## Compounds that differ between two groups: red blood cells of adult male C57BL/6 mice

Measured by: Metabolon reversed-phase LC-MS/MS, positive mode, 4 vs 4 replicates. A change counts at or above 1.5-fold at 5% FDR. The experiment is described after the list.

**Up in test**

| name | fold | q |
| --- | --- | --- |
| AMP | 4.3× | 0.0005 |
| IMP | 3.2× | 0.02 |
| Stachydrine | 2.1× | 0.002 |
| NMN | 2× | 0.005 |
| Phenylalanine | 1.8× | 0.005 |
| Leucine | 1.8× | 0.002 |
| Trigonelline | 1.7× | 0.01 |
| Taurine | 1.6× | 0.01 |
| Lysine | 1.5× | 0.05 |

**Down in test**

| compound | fold | q |
| --- | --- | --- |
| Ergothioneine | 1.8× | 0.02 |
| Heme (tentative) | 1.7× | 0.01 |

The comparison: Prdx2 knockout vs wild type, biotin-negative cells at 15 days. Peroxiredoxin 2 (Prdx2) is one of the most abundant proteins in red blood cells and helps remove hydrogen peroxide. Knockout mice lacking it develop oxidative damage in red cells. All circulating red cells were labelled with biotin, and fifteen days later the unlabelled cells, made since labelling, were isolated from knockout and wild-type male mice for metabolite profiling.

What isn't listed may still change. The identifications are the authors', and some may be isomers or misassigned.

AMP and IMP are higher in knockout cells, as are several amino acids, while ergothioneine, a dietary antioxidant, is lower. Red cells lacking Prdx2 are turned over faster, so the unlabelled population may differ in age composition between genotypes. This could account for part of the difference.